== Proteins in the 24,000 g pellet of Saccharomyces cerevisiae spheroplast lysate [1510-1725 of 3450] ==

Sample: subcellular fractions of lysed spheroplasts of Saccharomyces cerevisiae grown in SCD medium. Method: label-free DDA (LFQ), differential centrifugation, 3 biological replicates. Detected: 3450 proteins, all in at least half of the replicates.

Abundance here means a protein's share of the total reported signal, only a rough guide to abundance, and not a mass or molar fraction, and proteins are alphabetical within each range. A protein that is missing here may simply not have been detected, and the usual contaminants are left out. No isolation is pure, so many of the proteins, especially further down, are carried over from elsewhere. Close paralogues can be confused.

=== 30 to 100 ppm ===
ACL4
ADA2
ADE16
ADE17
ADE2
ALK1
ANY1
APN1
APS1
ARE2
ARI1
ARL1
ATG20
ATG42
BDH1
BNA1
BUL1
CAC2
CAF40
CCC1
CDC37
CHS1
CHS7
CNB1
COG7
CPR2
CUE3
CUP1-2/CUP1-1
DBF2
DCD1
DIG1
DPH1
DPH2
DSF2
DYN1
EAF3
EAR1
ECM30
ECM32
ECO1
ENT5
ERO1
EXO84
FAF1
FAP1
FAT1
FCY1
FDC1
FLC1
FPK1
FUM1
GCY1
GET1
GFD1
GIM3
GPA1
GRX3
HDA1
HFI1
HIS5
HOG1
HST1
HXT7/HXT6
IDP3/IDP2
IRE1
IST1
ISW2
KIN1
KTD1
KTR7
LAS17
LHS1
LMO1
LSB1
LTP1
LTV1
MDH2
MDS3
MEC1
MED1
MED4
MEU1
MRC1
MRI1
MRL1
MRP8
MSC7
MSH6
MTC5
MTR3
MUD2
MUK1
NAM9
NAT3
NIF3
NMD4
NUS1
NUT2
OPT1
OSH3
OSM1
PAM1
PAN3
PAR32
PBP2
PBY1
PCF11
PCM1
PDC5
PDR17
PDS5
PEP5
PHA2
PHO8
PHO87
PHO91
POL31
PRE1
PRE8
PTR2
PUS7
RAD50
RGR1
RKI1
RKR1
RMT2
RNA15
RNH70
ROM2
RPB3
RPC25
RPN11
RPN13
RPN2
RPN3
RPN8
RPT2
RPT3
RRP36
RSC30
RTF1
RTT103
SCC2
SDS23
SEA4
SEC10
SED4
SER2
SET3
SFA1
SFM1
SGD1
SHB17
SIM1
SIN4
SIP5
SKT5
SMF3
SNF6
SNX4
SOK2
SPB4
SRB2
SRP14
SSL1
STO1
STT3
STU2
SUA7
SVF1
SVL3
SWP1
TAF8
TAH11
TFA1
TFA2
TFB5
TGS1
THO2
THP3
TIM9
TMA16
TPO3
TRE2
TRP4
TY1B-DR3
TY1B-H
UBC1
UBC9
UBP1
UBP10
UBX7
VBA4
VID22
VPS60
VPS74
YAP1
YCK1
YCP4
YDL124W
YDR514C
YET1
YGL242C
YGR130C
YGR250C
YHR078W
YIL067C
YIL108W
YKL033W-A
YLR179C
YLR257W
YNK1
YNL035C
YPR148C
YRA2
YRF1-6/YRF1-7/YRF1-3/…